## Zinc finger protein 62 (Zfp62) in Mus musculus

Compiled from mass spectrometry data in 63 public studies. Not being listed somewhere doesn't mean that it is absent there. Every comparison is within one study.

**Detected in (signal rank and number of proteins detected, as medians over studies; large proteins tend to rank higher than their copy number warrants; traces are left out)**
- spinal cord macrophages: no. 2100 of 8400 (1 study)
- spermatogonia: no. 2000 of 7300 (1 study)
- blood myeloid cells: no. 1800 of 6000 (1 study)
- Hepa 1-6 cells: no. 2200 of 7800 (1 study)
- retina: no. 2300 of 7300 (3 studies, 2100 to 4600)
- NSC-34 cells: no. 2400 of 6300 (1 study)
- forebrain: no. 3100 of 7600 (1 study)
- somites: no. 3200 of 7800 (1 study)
- round spermatids: no. 3000 of 7000 (1 study)
- mIMCD-3 cells: no. 2500 of 4700 (1 study)
- CD4+ T cells: no. 3200 of 7200 (4 studies, 2100 to 4400)
- marginal zone B cells: no. 2600 of 4900 (1 study)
- splenic marginal zone B cells: no. 2600 of 4900 (1 study)
- spleen B cells: no. 2900 of 5900 (2 studies, 2100 to 3600)
- T cells: no. 2900 of 6100 (1 study)
- B cells: no. 3100 of 6800 (2 studies, 1600 to 4600)
- spinal cord stem cell cultures: no. 3400 of 7700 (1 study)
- anterior presomitic mesoderm: no. 3500 of 7800 (1 study)
- posterior presomitic mesoderm: no. 3500 of 7800 (1 study)
- blood progenitor cells: no. 3700 of 8300 (1 study)
- IMG microglial cells: no. 3700 of 7700 (2 studies, 2000 to 5400)
- spinal cord neural stem cells: no. 3100 of 5400 (1 study)
- Th2 cells: no. 3600 of 7200 (2 studies, 3100 to 4100)
- embryonic stem cells: no. 3400 of 5700 (5 studies, 1200 to 5000)
- lymph node T cells: no. 4000 of 7000 (1 study)
- activated B cells: no. 4300 of 7800 (2 studies, 3900 to 4700)
- embryo head: no. 4200 of 7400 (1 study)
- embryonic fibroblasts: no. 4000 of 6500 (2 studies, 3600 to 4400)
- cortical neurons: no. 4500 of 7000 (2 studies, 3800 to 5200)
- CD8+ T cells: no. 4600 of 7100 (5 studies, 1800 to 5100)
- bone marrow inflammatory monocytes: no. 4500 of 6700 (1 study)
- MutuDC cells: no. 4500 of 6400 (1 study)
- cultured microglia: no. 4700 of 7000 (1 study)
- hematopoietic progenitor cells: no. 4600 of 6600 (1 study)
- hepatoma cells: no. 5600 of 8600 (1 study)
- brain: no. 6800 of 10000 (2 studies, 6300 to 7200)
- kidney: no. 7300 of 11000 (1 study)

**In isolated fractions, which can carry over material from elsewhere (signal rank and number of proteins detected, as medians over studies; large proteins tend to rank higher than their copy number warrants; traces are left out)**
- embryonic stem cells, nucleus: no. 410 of 3100 (1 study)
- early differentiated embryonic stem cells, chromatin: no. 1200 of 4200 (1 study)
- pluripotent stem cells, chromatin: no. 1700 of 5600 (1 study)
- embryonic stem cells, chromatin: no. 2400 of 7900 (1 study)

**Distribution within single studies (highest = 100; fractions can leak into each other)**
- microglia 100, cultured microglia 12, BV-2 cells 4

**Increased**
- rapamycin vs no rapamycin, both with anti-IgM + anti-CD40 + IL-4, in primary B cells from mouse lymph nodes, activated in culture: 1.9-fold (n=3)
- anti-CD40 + IL-4 (40 h) vs naive, in B cells purified from lymph nodes of adult C57BL/6 mice: 1.8-fold (n=3)
- methyl beta-cyclodextrin (6 h) vs vehicle, in membrane fraction of bone marrow cells from INR leukemic mice cultured ex vivo: 1.7-fold (n=3)
- methyl beta-cyclodextrin (24 h) vs vehicle, in membrane fraction of bone marrow cells from INR leukemic mice cultured ex vivo: 2.4-fold (n=3)
- zygotene vs leptotene spermatocytes, in sorted male germ cells from mouse testis: 2.6-fold (n=3)
- early diplotene vs late pachytene spermatocytes, in sorted male germ cells from mouse testis: 1.5-fold (n=3)
- 4 weeks vs 1 week of age, in spleen of C57BL/6J mice: 1.8-fold (n=10)

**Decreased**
- LPS + IL-4 stimulation vs naive, in primary B cells from mouse lymph nodes, activated in culture: 2.4-fold (n=3)
- activated vs naive, in primary B cells from mouse lymph nodes: 9.9-fold (n=3)
- 4 weeks vs 1 week of age, in brain of C57BL/6J mice: 2.7-fold (n=9)
- 24 h starvation vs untreated, in cultured Kras-driven mouse cancer cells (PMXS vector control line): 1.4-fold (n=3)
- day 3 vs day 0 of reprogramming, wild-type, in mouse embryonic fibroblasts and early iPSC colonies during reprogramming with Yamanaka factors: 8.4-fold (n=3)
- 4 weeks vs 1 week of age, in kidney of C57BL/6J mice: 2.1-fold (n=10)
- osmotic stress (sucrose 450 mosm/L, 24 h) vs control medium, both mock transfected, in mouse embryonic fibroblast (MEF) cells: 5.1-fold (n=5)

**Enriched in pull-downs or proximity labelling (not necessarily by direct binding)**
- HA-IKZF1 wild-type pull-down vs control cells pull-down, in anti-HA pull-downs from mouse B3 pre-B cells: 15-fold (n=3)
- MECP2 BioID pull-down vs luciferase BioID control, in BioID streptavidin pull-downs from cultured mouse cortical neurons: 7.7-fold (n=3)
- FUS pull-down vs control pull-down, in affinity pull-downs from cultured mouse cells: 9-fold (n=4)
- BMAL1 pull-down vs IgG control, ZT7, in chromatin immunoprecipitates from formaldehyde-crosslinked liver of C57BL/6N mice: quantified only in BMAL1 ZT7 (n=4)
- Flag-EZH1 pull-down vs untagged control, in anti-FLAG pull-downs from testis nuclear extracts of adult mice: quantified only in EZH1-Flag (n=3)

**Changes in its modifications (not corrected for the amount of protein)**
- S881 phosphorylation (Q8C827): quizartinib (24 h) vs untreated, in mouse Ba/F3 cells expressing FLT3-ITD with the insertion in the juxtamembrane domain: 1.7-fold higher (n=4)
- S881 phosphorylation (Q8C827): HBSS starvation (1 h) vs fed DMEM, in ULK1-re-expressing cells, in ULK1/ULK2 double knockout mouse embryonic fibroblasts: 1.7-fold higher (n=5)